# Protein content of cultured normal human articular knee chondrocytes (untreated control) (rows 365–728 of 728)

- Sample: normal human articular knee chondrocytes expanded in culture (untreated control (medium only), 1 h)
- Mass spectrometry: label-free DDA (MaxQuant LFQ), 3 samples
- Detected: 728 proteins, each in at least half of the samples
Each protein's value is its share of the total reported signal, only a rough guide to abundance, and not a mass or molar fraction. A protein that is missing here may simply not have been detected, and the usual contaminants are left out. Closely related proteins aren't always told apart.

- EZR (Ezrin); 0.047%
- CAPZA1 (F-actin-capping protein subunit alpha-1); 0.047%
- TPP1 (Tripeptidyl-peptidase 1); 0.047%, detected in 2 of 3
- RRAS (Ras-related protein R-Ras); 0.047%
- PSMA5 (Proteasome subunit alpha type-5); 0.047%
- GLUD1/GLUD2 (Glutamate dehydrogenase 1, mitochondrial); 0.046%
- PCMT1 (Protein-L-isoaspartate(D-aspartate) O-methyltransferase); 0.046%
- PCBP2 (Poly(rC)-binding protein 2); 0.046%
- TMED10 (Transmembrane emp24 domain-containing protein 10); 0.046%
- ATP5PB (ATP synthase peripheral stalk subunit b, mitochondrial); 0.046%, detected in 2 of 3
- AP2B1 (AP-2 complex subunit beta); 0.045%
- ERH (Enhancer of rudimentary homolog); 0.045%
- RPL38 (Large ribosomal subunit protein eL38); 0.044%
- GBA1 (Lysosomal acid glucosylceramidase); 0.044%
- SPTBN1 (Spectrin beta chain, non-erythrocytic 1); 0.044%
- SRP14 (Signal recognition particle 14 kDa protein); 0.044%, detected in 2 of 3
- NIBAN2 (Protein Niban 2); 0.044%
- BCAP31 (B-cell receptor-associated protein 31); 0.044%
- PGD (6-phosphogluconate dehydrogenase, decarboxylating); 0.044%
- KPNB1 (Importin subunit beta-1); 0.044%
- EIF2S2 (Eukaryotic translation initiation factor 2 subunit 2); 0.044%
- DDOST (Dolichyl-diphosphooligosaccharide--protein glycosyltransferase 48 kDa subunit); 0.044%
- CD81 (CD81 antigen); 0.043%
- RAB11B/RAB11A (Ras-related protein Rab-11B); 0.043%
- ATP5MG (ATP synthase F(0) complex subunit g, mitochondrial); 0.043%
- ARCN1 (Coatomer subunit delta); 0.043%
- BZW1 (eIF5-mimic protein 2); 0.043%
- ALDOC (Fructose-bisphosphate aldolase C); 0.043%, detected in 2 of 3
- EIF4B (Eukaryotic translation initiation factor 4B); 0.043%
- HDLBP (Vigilin); 0.043%
- XRCC5 (X-ray repair cross-complementing protein 5); 0.042%
- LTBP2 (Latent-transforming growth factor beta-binding protein 2); 0.042%
- DBI (Acyl-CoA-binding protein); 0.041%, detected in 2 of 3
- TMEM43 (Transmembrane protein 43); 0.041%
- COTL1 (Coactosin-like protein); 0.041%, detected in 2 of 3
- HDGF (Hepatoma-derived growth factor); 0.041%
- ARPC2 (Actin-related protein 2/3 complex subunit 2); 0.041%
- HNRNPL (Heterogeneous nuclear ribonucleoprotein L); 0.04%
- PRDX3 (Thioredoxin-dependent peroxide reductase, mitochondrial); 0.04%
- P4HA2 (Prolyl 4-hydroxylase subunit alpha-2); 0.04%
- EIF3I (Eukaryotic translation initiation factor 3 subunit I); 0.04%
- HEXB (Beta-hexosaminidase subunit beta); 0.039%
- HADHA (Trifunctional enzyme subunit alpha, mitochondrial); 0.039%
- HNRNPH1 (Heterogeneous nuclear ribonucleoprotein H); 0.039%
- ITGB1 (Integrin beta-1); 0.039%
- GLB1 (Beta-galactosidase); 0.038%
- FKBP2 (Peptidyl-prolyl cis-trans isomerase FKBP2); 0.038%
- UAP1 (UDP-N-acetylhexosamine pyrophosphorylase); 0.038%
- RAD23B (UV excision repair protein RAD23 homolog B); 0.038%
- MYH10 (Myosin-10); 0.038%
- TMED9 (Transmembrane emp24 domain-containing protein 9); 0.038%
- SEPTIN11 (Septin-11); 0.038%
- AKR1C1 (Aldo-keto reductase family 1 member C1); 0.037%
- SRSF1 (Serine/arginine-rich splicing factor 1); 0.037%
- COPB1 (Coatomer subunit beta); 0.037%
- GNB2 (Guanine nucleotide-binding protein G(I)/G(S)/G(T) subunit beta-2); 0.037%
- KIF5B (Kinesin-1 heavy chain); 0.037%
- CMPK1 (UMP-CMP kinase); 0.037%
- ARPC4 (Actin-related protein 2/3 complex subunit 4); 0.037%
- CCT2 (T-complex protein 1 subunit beta); 0.036%
- LRP1 (Prolow-density lipoprotein receptor-related protein 1); 0.036%
- CCT3 (T-complex protein 1 subunit gamma); 0.036%
- SQSTM1 (Sequestosome-1); 0.036%, detected in 2 of 3
- SEC61B (Protein transport protein Sec61 subunit beta); 0.036%, detected in 2 of 3
- LRRC59 (Leucine-rich repeat-containing protein 59); 0.036%
- XRCC6 (X-ray repair cross-complementing protein 6); 0.036%
- SQOR (Sulfide:quinone oxidoreductase, mitochondrial); 0.036%
- LMNB2 (Lamin-B2); 0.035%, detected in 2 of 3
- ATP5F1D (ATP synthase F(1) complex subunit delta, mitochondrial); 0.035%, detected in 2 of 3
- EPRS1 (Bifunctional glutamate/proline--tRNA ligase); 0.035%
- DECR1 (2,4-dienoyl-CoA reductase [(3E)-enoyl-CoA-producing], mitochondrial); 0.035%
- CCT6A (T-complex protein 1 subunit zeta); 0.035%
- UGP2 (UTP--glucose-1-phosphate uridylyltransferase); 0.035%
- DDX39B/DDX39A (Spliceosome RNA helicase DDX39B); 0.034%
- RAB21 (Ras-related protein Rab-21); 0.034%
- PLBD2 (Putative phospholipase B-like 2); 0.034%, detected in 2 of 3
- S100A13 (Protein S100-A13); 0.034%, detected in 2 of 3
- EDIL3 (EGF-like repeat and discoidin I-like domain-containing protein 3); 0.034%, detected in 2 of 3
- CAPZB (F-actin-capping protein subunit beta); 0.034%
- FERMT2 (Fermitin family homolog 2); 0.034%
- RAB14 (Ras-related protein Rab-14); 0.033%
- SH3BGRL (Adapter SH3BGRL); 0.033%, detected in 2 of 3
- STEAP4 (Metalloreductase STEAP4); 0.033%
- FAP (Prolyl endopeptidase FAP); 0.033%
- PSMC2 (26S proteasome regulatory subunit 7); 0.033%
- IPO5 (Importin-5); 0.033%
- YARS1 (Tyrosine--tRNA ligase, cytoplasmic); 0.033%
- FLNC (Filamin-C); 0.032%
- PPP2R1A (Serine/threonine-protein phosphatase 2A 65 kDa regulatory subunit A alpha isoform); 0.032%
- BLVRB (Flavin reductase (NADPH)); 0.032%
- APEX1 (DNA repair nuclease/redox regulator APEX1); 0.032%
- PPP1CB (Serine/threonine-protein phosphatase PP1-beta catalytic subunit); 0.032%
- RPS14 (Small ribosomal subunit protein uS11); 0.032%, detected in 2 of 3
- ASAH1 (Acid ceramidase); 0.032%
- HMOX1 (Heme oxygenase 1); 0.032%
- GLG1 (Golgi apparatus protein 1); 0.031%
- CBR1 (Carbonyl reductase [NADPH] 1); 0.031%
- MFGE8 (Lactadherin); 0.031%
- NAP1L1 (Nucleosome assembly protein 1-like 1); 0.031%
- PGRMC2 (Membrane-associated progesterone receptor component 2); 0.031%
- SF3B1 (Splicing factor 3B subunit 1); 0.031%
- COPA (Coatomer subunit alpha); 0.031%
- ENG (Endoglin); 0.031%
- MYOF (Myoferlin); 0.031%
- SSB (Lupus La protein); 0.031%
- EFEMP1 (EGF-containing fibulin-like extracellular matrix protein 1); 0.03%
- RPS24 (Small ribosomal subunit protein eS24); 0.03%
- VPS35 (Vacuolar protein sorting-associated protein 35); 0.03%
- MAPK1 (Mitogen-activated protein kinase 1); 0.03%
- LMO7 (LIM domain only protein 7); 0.03%
- PSME1 (Proteasome activator complex subunit 1); 0.029%
- UBE2N/UBE2NL (Ubiquitin-conjugating enzyme E2 N); 0.029%, detected in 2 of 3
- ARF5 (ADP-ribosylation factor 5); 0.029%
- BSG (Basigin); 0.029%
- MYL9 (Myosin regulatory light polypeptide 9); 0.029%
- UCHL1 (Ubiquitin carboxyl-terminal hydrolase isozyme L1); 0.029%, detected in 2 of 3
- TMED7 (Transmembrane emp24 domain-containing protein 7); 0.029%
- HYOU1 (Hypoxia up-regulated protein 1); 0.028%
- FABP5 (Fatty acid-binding protein 5); 0.028%
- MAP1B (Microtubule-associated protein 1B); 0.028%
- ARSB (Arylsulfatase B); 0.028%
- GNAS (Guanine nucleotide-binding protein G(s) subunit alpha isoforms XLas); 0.028%
- GFPT1 (Glutamine--fructose-6-phosphate aminotransferase [isomerizing] 1); 0.028%
- APMAP (Adipocyte plasma membrane-associated protein); 0.027%
- GCLM (Glutamate--cysteine ligase regulatory subunit); 0.027%
- PLOD2 (Procollagen-lysine,2-oxoglutarate 5-dioxygenase 2); 0.027%
- HSPA4 (Heat shock 70 kDa protein 4); 0.027%
- NACA (Nascent polypeptide-associated complex subunit alpha, muscle-specific form); 0.027%
- CS (Citrate synthase, mitochondrial); 0.027%
- P3H1 (Prolyl 3-hydroxylase 1); 0.027%
- EIF3C/EIF3CL (Eukaryotic translation initiation factor 3 subunit C); 0.027%, detected in 2 of 3
- DDAH2 (Putative hydrolase DDAH2); 0.027%
- PTGES3 (Prostaglandin E synthase 3); 0.027%, detected in 2 of 3
- PDLIM7 (PDZ and LIM domain protein 7); 0.027%
- ARL6IP5 (PRA1 family protein 3); 0.026%
- ACTR2 (Actin-related protein 2); 0.026%
- NUTF2 (Nuclear transport factor 2); 0.026%
- ILF2 (Interleukin enhancer-binding factor 2); 0.026%
- PA2G4 (Proliferation-associated protein 2G4); 0.026%
- SEC13 (Protein SEC13 homolog); 0.026%
- SSR1 (Translocon-associated protein subunit alpha); 0.026%
- SERPINE1 (Plasminogen activator inhibitor 1); 0.026%, detected in 2 of 3
- TWF2 (Twinfilin-2); 0.026%
- AKR1A1 (Aldo-keto reductase family 1 member A1); 0.026%
- AP2A1 (AP-2 complex subunit alpha-1); 0.026%
- RTCB (RNA-splicing ligase RtcB homolog); 0.025%
- COPB2 (Coatomer subunit beta'); 0.025%
- LMAN2 (Vesicular integral-membrane protein VIP36); 0.025%
- PTGR1 (Prostaglandin reductase 1); 0.025%
- DYNC1I2 (Cytoplasmic dynein 1 intermediate chain 2); 0.025%
- NIBAN1 (Protein Niban 1); 0.025%, detected in 2 of 3
- USO1 (General vesicular transport factor p115); 0.025%
- CAST (Calpastatin); 0.025%
- PSME2 (Proteasome activator complex subunit 2); 0.024%
- PAFAH1B1 (Platelet-activating factor acetylhydrolase IB subunit beta); 0.024%
- DLST (Dihydrolipoyllysine-residue succinyltransferase component of 2-oxoglutarate dehydrogenase complex, mitochondrial); 0.024%, detected in 2 of 3
- CAPNS1 (Calpain small subunit 1); 0.024%
- CAND1 (Cullin-associated NEDD8-dissociated protein 1); 0.024%
- PSMC6 (26S proteasome regulatory subunit 10B); 0.024%
- GLS (Glutaminase kidney isoform, mitochondrial); 0.024%
- DAD1 (Dolichyl-diphosphooligosaccharide--protein glycosyltransferase subunit DAD1); 0.024%, detected in 2 of 3
- HNRNPM (Heterogeneous nuclear ribonucleoprotein M); 0.024%
- CEMIP (Cell migration-inducing and hyaluronan-binding protein); 0.024%, detected in 2 of 3
- ITGAV (Integrin alpha-V); 0.024%
- LAMTOR5 (Ragulator complex protein LAMTOR5); 0.023%
- MYO1D (Unconventional myosin-Id); 0.023%
- CCT7 (T-complex protein 1 subunit eta); 0.023%
- MYO1B (Unconventional myosin-Ib); 0.023%
- RAB2A/RAB2B (Ras-related protein Rab-2A); 0.023%
- PPP1R12A (Protein phosphatase 1 regulatory subunit 12A); 0.023%
- COMT (Catechol O-methyltransferase); 0.022%
- LPP (Lipoma-preferred partner); 0.022%
- PSMA4 (Proteasome subunit alpha type-4); 0.022%, detected in 2 of 3
- EIF1/EIF1B (Eukaryotic translation initiation factor 1); 0.022%
- EMD (Emerin); 0.022%, detected in 2 of 3
- SRSF2/SRSF8 (Serine/arginine-rich splicing factor 2); 0.022%, detected in 2 of 3
- PABPC1 (Polyadenylate-binding protein 1); 0.022%
- VAMP3 (Vesicle-associated membrane protein 3); 0.022%
- EIF2S3/EIF2S3B (Eukaryotic translation initiation factor 2 subunit 3); 0.022%
- ARF6 (ADP-ribosylation factor 6); 0.022%
- DDX17 (Probable ATP-dependent RNA helicase DDX17); 0.022%
- SSR4 (Translocon-associated protein subunit delta); 0.021%, detected in 2 of 3
- PHB1 (Prohibitin 1); 0.021%
- SEPTIN9 (Septin-9); 0.021%
- SLC16A3 (Monocarboxylate transporter 4); 0.021%, detected in 2 of 3
- MGST1 (Microsomal glutathione S-transferase 1); 0.021%, detected in 2 of 3
- TSN (Translin); 0.021%
- PDCD5 (Programmed cell death protein 5); 0.021%, detected in 2 of 3
- FKBP9 (Peptidyl-prolyl cis-trans isomerase FKBP9); 0.021%, detected in 2 of 3
- GJA1 (Gap junction alpha-1 protein); 0.021%, detected in 2 of 3
- DHX9 (ATP-dependent RNA helicase A); 0.021%
- TARS1 (Threonine--tRNA ligase 1, cytoplasmic); 0.021%
- RNPEP (Aminopeptidase B); 0.02%
- TNFAIP8 (Tumor necrosis factor alpha-induced protein 8); 0.02%
- ATP6V1A (V-type proton ATPase catalytic subunit A); 0.02%
- SLC25A3 (Solute carrier family 25 member 3); 0.02%
- FLNB (Filamin-B); 0.02%
- CDV3 (Protein CDV3 homolog); 0.02%, detected in 2 of 3
- DCTN2 (Dynactin subunit 2); 0.02%
- PSMC1 (26S proteasome regulatory subunit 4); 0.019%
- CAMK2D (Calcium/calmodulin-dependent protein kinase type II subunit delta); 0.019%
- MCFD2 (Multiple coagulation factor deficiency protein 2); 0.019%
- HADHB (Trifunctional enzyme subunit beta, mitochondrial); 0.019%, detected in 2 of 3
- VARS1 (Valine--tRNA ligase); 0.019%
- PAFAH1B2 (Platelet-activating factor acetylhydrolase IB subunit alpha2); 0.019%
- KDELR2 (ER lumen protein-retaining receptor 2); 0.019%, detected in 2 of 3
- COL3A1 (Collagen alpha-1(III) chain); 0.019%, detected in 2 of 3
- HNRNPDL (Heterogeneous nuclear ribonucleoprotein D-like); 0.019%
- ALDH1L2 (Mitochondrial 10-formyltetrahydrofolate dehydrogenase); 0.018%
- FAM114A1 (Protein NOXP20); 0.018%
- MT-CO2 (Cytochrome c oxidase subunit 2); 0.018%
- IDH2 (Isocitrate dehydrogenase [NADP], mitochondrial); 0.018%
- DDX3X (ATP-dependent RNA helicase DDX3X); 0.018%
- PYGB (Glycogen phosphorylase, brain form); 0.018%
- CD109 (CD109 antigen); 0.018%
- WDFY1 (WD repeat and FYVE domain-containing protein 1); 0.018%, detected in 2 of 3
- MYLK (Myosin light chain kinase, smooth muscle); 0.018%, detected in 2 of 3
- ECHS1 (Enoyl-CoA hydratase, mitochondrial); 0.018%, detected in 2 of 3
- LOXL2 (Lysyl oxidase homolog 2); 0.018%, detected in 2 of 3
- HNRNPUL1 (Heterogeneous nuclear ribonucleoprotein U-like protein 1); 0.018%
- PRKDC (DNA-dependent protein kinase catalytic subunit); 0.018%
- IMMT (MICOS complex subunit MIC60); 0.018%
- LMCD1 (LIM and cysteine-rich domains protein 1); 0.018%
- CCT5 (T-complex protein 1 subunit epsilon); 0.017%
- PTGIS (Prostacyclin synthase); 0.017%, detected in 2 of 3
- PRCP (Lysosomal Pro-X carboxypeptidase); 0.017%, detected in 2 of 3
- SRP9 (Signal recognition particle 9 kDa protein); 0.017%, detected in 2 of 3
- ERP29 (Endoplasmic reticulum resident protein 29); 0.017%, detected in 2 of 3
- DYNC1H1 (Cytoplasmic dynein 1 heavy chain 1); 0.017%
- PFKL (ATP-dependent 6-phosphofructokinase, liver type); 0.017%
- PSMD1 (26S proteasome non-ATPase regulatory subunit 1); 0.017%
- PEPD (Xaa-Pro dipeptidase); 0.017%, detected in 2 of 3
- ERP44 (Endoplasmic reticulum resident protein 44); 0.017%
- RAB7A (Ras-related protein Rab-7a); 0.017%, detected in 2 of 3
- PPP3CA (Protein phosphatase 3 catalytic subunit alpha); 0.017%, detected in 2 of 3
- ARL8B (ADP-ribosylation factor-like protein 8B); 0.017%
- PSMA7 (Proteasome subunit alpha type-7); 0.017%, detected in 2 of 3
- DBNL (Drebrin-like protein); 0.016%
- SPTAN1 (Spectrin alpha chain, non-erythrocytic 1); 0.016%
- EIF4G1 (Eukaryotic translation initiation factor 4 gamma 1); 0.016%, detected in 2 of 3
- ASPH (Aspartyl/asparaginyl beta-hydroxylase); 0.016%
- PSMA6 (Proteasome subunit alpha type-6); 0.016%
- NT5E (5'-nucleotidase); 0.016%
- CTNNA1 (Catenin alpha-1); 0.016%, detected in 2 of 3
- EIF3F (Eukaryotic translation initiation factor 3 subunit F); 0.016%
- CCN1 (CCN family member 1); 0.016%, detected in 2 of 3
- AIMP2 (Aminoacyl tRNA synthase complex-interacting multifunctional protein 2); 0.016%, detected in 2 of 3
- ZMPSTE24 (CAAX prenyl protease 1 homolog); 0.016%
- PCK2 (Phosphoenolpyruvate carboxykinase [GTP], mitochondrial); 0.016%
- GALNT2 (Polypeptide N-acetylgalactosaminyltransferase 2); 0.016%, detected in 2 of 3
- FABP3 (Fatty acid-binding protein, heart); 0.015%, detected in 2 of 3
- NHERF1 (Na(+)/H(+) exchange regulatory cofactor NHE-RF1); 0.015%, detected in 2 of 3
- STING1 (Stimulator of interferon genes protein); 0.015%
- TYMP (Thymidine phosphorylase); 0.015%
- KTN1 (Kinectin); 0.015%
- NARS1 (Asparagine--tRNA ligase, cytoplasmic); 0.015%
- BTF3 (Transcription factor BTF3); 0.015%, detected in 2 of 3
- GPX1 (Glutathione peroxidase 1); 0.014%, detected in 2 of 3
- XPO1 (Exportin-1); 0.014%
- RECQL (ATP-dependent DNA helicase Q1); 0.014%
- GDI1 (Rab GDP dissociation inhibitor alpha); 0.014%
- GPX8 (Probable glutathione peroxidase 8); 0.014%, detected in 2 of 3
- FBLN1 (Fibulin-1); 0.014%, detected in 2 of 3
- SPARC (SPARC); 0.014%, detected in 2 of 3
- CTNNB1 (Catenin beta-1); 0.014%, detected in 2 of 3
- SNRPN/SNRPB (Small nuclear ribonucleoprotein-associated protein N); 0.014%, detected in 2 of 3
- DARS1 (Aspartate--tRNA ligase, cytoplasmic); 0.014%, detected in 2 of 3
- MAP1A (Microtubule-associated protein 1A); 0.013%
- CCT4 (T-complex protein 1 subunit delta); 0.013%
- OTUB1 (Ubiquitin thioesterase OTUB1); 0.013%
- HK1 (Hexokinase-1); 0.013%
- SEC24D (Protein transport protein Sec24D); 0.013%
- ALDH7A1 (Alpha-aminoadipic semialdehyde dehydrogenase); 0.013%, detected in 2 of 3
- EIF4H (Eukaryotic translation initiation factor 4H); 0.013%, detected in 2 of 3
- PAWR (PRKC apoptosis WT1 regulator protein); 0.013%, detected in 2 of 3
- SGCD (Delta-sarcoglycan); 0.013%
- SARS1 (Serine--tRNA ligase, cytoplasmic); 0.013%
- LIMS1 (LIM and senescent cell antigen-like-containing domain protein 1); 0.013%, detected in 2 of 3
- SNX6 (Sorting nexin-6); 0.013%
- UGGT1 (UDP-glucose:glycoprotein glucosyltransferase 1); 0.013%
- NUCB1 (Nucleobindin-1); 0.013%, detected in 2 of 3
- U2AF2 (Splicing factor U2AF 65 kDa subunit); 0.013%
- AKR7A2 (Aflatoxin B1 aldehyde reductase member 2); 0.013%, detected in 2 of 3
- C1QBP (Complement component 1 Q subcomponent-binding protein, mitochondrial); 0.013%
- NAGK (N-acetyl-D-glucosamine kinase); 0.012%
- GCN1 (Stalled ribosome sensor GCN1); 0.012%
- SFXN3 (Sideroflexin-3); 0.012%
- PSMD13 (26S proteasome non-ATPase regulatory subunit 13); 0.012%
- ACTR1A (Alpha-centractin); 0.012%, detected in 2 of 3
- TOM1 (Target of Myb1 membrane trafficking protein); 0.012%
- ATIC (Bifunctional purine biosynthesis protein ATIC); 0.012%
- GPC6 (Glypican-6); 0.012%
- PSMC3 (26S proteasome regulatory subunit 6A); 0.012%
- HEBP1 (Heme-binding protein 1); 0.012%, detected in 2 of 3
- ILF3 (Interleukin enhancer-binding factor 3); 0.012%
- HP1BP3 (Heterochromatin protein 1-binding protein 3); 0.012%
- FIS1 (Mitochondrial fission 1 protein); 0.011%, detected in 2 of 3
- NAGA (Alpha-N-acetylgalactosaminidase); 0.011%, detected in 2 of 3
- HNRNPH3 (Heterogeneous nuclear ribonucleoprotein H3); 0.011%
- CAPN2 (Calpain-2 catalytic subunit); 0.011%
- PSMB1 (Proteasome subunit beta type-1); 0.011%, detected in 2 of 3
- DPP7 (Dipeptidyl peptidase 2); 0.011%, detected in 2 of 3
- KLC1 (Kinesin light chain 1); 0.011%
- HNRNPR (Heterogeneous nuclear ribonucleoprotein R); 0.011%, detected in 2 of 3
- NAGLU (Alpha-N-acetylglucosaminidase); 0.011%
- EIF5 (Eukaryotic translation initiation factor 5); 0.011%, detected in 2 of 3
- FUBP1 (Far upstream element-binding protein 1); 0.011%, detected in 2 of 3
- CSPG4 (Chondroitin sulfate proteoglycan 4); 0.011%
- CYB5B (Cytochrome b5 type B); 0.011%, detected in 2 of 3
- PCYOX1 (Prenylcysteine oxidase 1); 0.011%, detected in 2 of 3
- PSMD2 (26S proteasome non-ATPase regulatory subunit 2); 0.011%, detected in 2 of 3
- ACLY (ATP-citrate synthase); 0.011%
- ACAA2 (3-ketoacyl-CoA thiolase, mitochondrial); 0.01%, detected in 2 of 3
- EIF6 (Eukaryotic translation initiation factor 6); 0.01%, detected in 2 of 3
- PYCR1 (Pyrroline-5-carboxylate reductase 1, mitochondrial); 0.01%, detected in 2 of 3
- ARSA (Arylsulfatase A); 0.01%, detected in 2 of 3
- LMNB1 (Lamin-B1); 0.01%, detected in 2 of 3
- IPO7 (Importin-7); 0.01%
- PDCD6IP (Programmed cell death 6-interacting protein); 0.0099%
- STRAP (Serine-threonine kinase receptor-associated protein); 0.0095%, detected in 2 of 3
- MYADM (Myeloid-associated differentiation marker); 0.0094%, detected in 2 of 3
- G6PD (Glucose-6-phosphate 1-dehydrogenase); 0.0093%, detected in 2 of 3
- ACO1 (Cytoplasmic aconitate hydratase); 0.0092%, detected in 2 of 3
- HSPH1 (Heat shock protein 105 kDa); 0.0091%, detected in 2 of 3
- LTA4H (Leukotriene A-4 hydrolase); 0.0089%
- PFKP (ATP-dependent 6-phosphofructokinase, platelet type); 0.0089%
- RARS1 (Arginine--tRNA ligase, cytoplasmic); 0.0087%
- CNDP2 (Cytosolic non-specific dipeptidase); 0.0086%, detected in 2 of 3
- SLC25A6 (ADP/ATP translocase 3); 0.0086%, detected in 2 of 3
- CIRBP (Cold-inducible RNA-binding protein); 0.0085%, detected in 2 of 3
- MTCH2 (Mitochondrial carrier homolog 2); 0.0084%, detected in 2 of 3
- STT3B (Dolichyl-diphosphooligosaccharide--protein glycosyltransferase subunit STT3B); 0.0082%, detected in 2 of 3
- ACO2 (Aconitate hydratase, mitochondrial); 0.008%, detected in 2 of 3
- NPC1 (NPC intracellular cholesterol transporter 1); 0.008%, detected in 2 of 3
- OAT (Ornithine aminotransferase, mitochondrial); 0.008%, detected in 2 of 3
- MARS1 (Methionine--tRNA ligase, cytoplasmic); 0.0078%, detected in 2 of 3
- SLC1A5 (Neutral amino acid transporter B(0)); 0.0077%, detected in 2 of 3
- DDX1 (ATP-dependent RNA helicase DDX1); 0.0076%, detected in 2 of 3
- BCAT1 (Branched-chain-amino-acid aminotransferase, cytosolic); 0.0076%, detected in 2 of 3
- IARS1 (Isoleucine--tRNA ligase, cytoplasmic); 0.0074%
- OGDH (2-oxoglutarate dehydrogenase complex component E1); 0.0074%, detected in 2 of 3
- LARS1 (Leucine--tRNA ligase, cytoplasmic); 0.0074%
- HSD17B10 (3-hydroxyacyl-CoA dehydrogenase type-2); 0.0073%, detected in 2 of 3
- GOT1 (Aspartate aminotransferase, cytoplasmic); 0.0072%, detected in 2 of 3
- BTF3L4 (Transcription factor BTF3 homolog 4); 0.0069%, detected in 2 of 3
- ATP2B4 (Plasma membrane calcium-transporting ATPase 4); 0.0069%, detected in 2 of 3
- CAPN1 (Calpain-1 catalytic subunit); 0.0068%, detected in 2 of 3
- PPFIBP1 (Liprin-beta-1); 0.0067%, detected in 2 of 3
- UTRN (Utrophin); 0.0066%
- ANXA11 (Annexin A11); 0.0066%, detected in 2 of 3
- SHMT2 (Serine hydroxymethyltransferase, mitochondrial); 0.0064%, detected in 2 of 3
- ARL1 (ADP-ribosylation factor-like protein 1); 0.0064%, detected in 2 of 3
- CTNND1 (Catenin delta-1); 0.0063%, detected in 2 of 3
- AP2M1 (AP-2 complex subunit mu); 0.0062%, detected in 2 of 3
- ATP5PF (ATP synthase peripheral stalk subunit F6, mitochondrial); 0.0061%, detected in 2 of 3
- PRPF8 (Pre-mRNA-processing-splicing factor 8); 0.0057%, detected in 2 of 3
- EPB41L2 (Band 4.1-like protein 2); 0.0052%, detected in 2 of 3
- POGLUT3 (Protein O-glucosyltransferase 3); 0.0047%, detected in 2 of 3
- CCDC80 (Coiled-coil domain-containing protein 80); 0.004%
- NPEPPS (Puromycin-sensitive aminopeptidase); 0.004%, detected in 2 of 3
- TGFB1I1 (Transforming growth factor beta-1-induced transcript 1 protein); 0.0036%, detected in 2 of 3
- EHD1 (EH domain-containing protein 1); 0.0034%, detected in 2 of 3
- PTX3 (Pentraxin-related protein PTX3); 0.0034%, detected in 2 of 3
- AKAP12 (A-kinase anchor protein 12); 0.00085%, detected in 2 of 3